**Liver metabolites in Berkeley sickle cell mice versus wild-type mice**

Berkeley sickle cell mice lack the mouse alpha- and beta-globin genes and carry human transgenes for alpha-globin and sickle beta-globin. They develop sickle cell anemia with chronic hemolysis. Along with the spleen, the liver takes up and breaks down damaged red blood cells. Untreated livers from these mice and from wild-type C57BL/6 mice were collected at steady state and extracted for small metabolites.

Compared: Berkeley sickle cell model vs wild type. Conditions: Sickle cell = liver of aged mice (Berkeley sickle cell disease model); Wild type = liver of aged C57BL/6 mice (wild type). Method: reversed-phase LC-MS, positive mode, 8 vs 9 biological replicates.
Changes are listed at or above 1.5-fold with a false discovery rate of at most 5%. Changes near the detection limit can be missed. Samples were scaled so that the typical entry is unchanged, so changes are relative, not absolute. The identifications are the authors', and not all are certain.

Of 119 compounds tested, 10 were higher and 6 lower in “Sickle cell” than in “Wild type”.

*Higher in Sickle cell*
  Biliverdin	13×, 8/8 agree, q=2e-07
  Guanidoacetic acid	7×, 8/8 agree, q=1e-07
  Cytosine	6.6×, 8/8 agree, q=1e-06
  CAR 16:0	3×, 8/8 agree, q=0.01
  CAR 18:0	2.3×, 8/8 agree, q=0.01
  5-Hydroxyisouric acid	2.3×, 8/8 agree, q=0.01
  N-Methylethanolamine phosphate	1.7×, 8/8 agree, q=0.01
  Dimethylglycine	1.7×, 8/8 agree, q=0.006
  gamma-Glutamylcysteine	1.7×, 8/8 agree, q=0.04
  gamma-Glutamyl-gamma-aminobutyric acid	1.6×, 8/8 agree, q=0.01

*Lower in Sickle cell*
  Pantetheine 4'-phosphate	6.1×, 8/8 agree, q=0.005
  Adenylosuccinic acid	3.8×, 8/8 agree, q=0.002
  Epinephrine	3.2×, 8/8 agree, q=0.0005
  gamma-Oxalocrotonic acid	2.9×, 8/8 agree, q=0.04
  Indoxyl	2.3×, 8/8 agree, q=0.02
  Picolinic acid	2×, 8/8 agree, q=0.005

Biliverdin, the first product of heme breakdown by heme oxygenase, is the largest increase, which fits heavy red-cell clearance by liver macrophages. Long-chain acylcarnitines (CAR 16:0 and CAR 18:0) also rise, pointing to altered fatty acid handling. Berkeley mice are kept on a mixed genetic background, so some differences from C57BL/6 controls may reflect strain rather than disease.